# WH2 domain-containing protein (CELE_T24B8.4), Caenorhabditis elegans

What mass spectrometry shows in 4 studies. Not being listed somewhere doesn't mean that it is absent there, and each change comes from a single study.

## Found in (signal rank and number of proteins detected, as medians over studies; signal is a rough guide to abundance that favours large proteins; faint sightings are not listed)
  young adult — #3700 of 5400 (1 study)

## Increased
  ufd-3 mutant vs wild type — whole Caenorhabditis elegans worms — 2.7x (n=3)
  daf-2(e1370) vs wild type, both at day 15 of adulthood — whole adult C. elegans worms — 4.5x (n=4)
  adult day 12 vs adult day 2, both control RNAi — whole adult Caenorhabditis elegans worms fed E. coli HT115 — 2.1x (n=5)